# RAP1GDS1, Rap1 GTPase-GDP dissociation stimulator 1, Chlorocebus sabaeus [A0A0D9QVU5]

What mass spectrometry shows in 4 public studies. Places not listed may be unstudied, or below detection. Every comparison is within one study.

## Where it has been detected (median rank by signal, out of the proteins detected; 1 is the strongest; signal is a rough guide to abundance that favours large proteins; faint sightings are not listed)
• Vero E6 cells (Chlorocebus sabaeus with Severe acute respiratory syndrome coronavirus 2)	no. 1400 of 4400 (3 studies, 660 to 2400)
• Vero E6 cells	no. 1600 of 5100 (2 studies, 800 to 2500)
• COS-7 cells	no. 2900 of 7900 (1 study)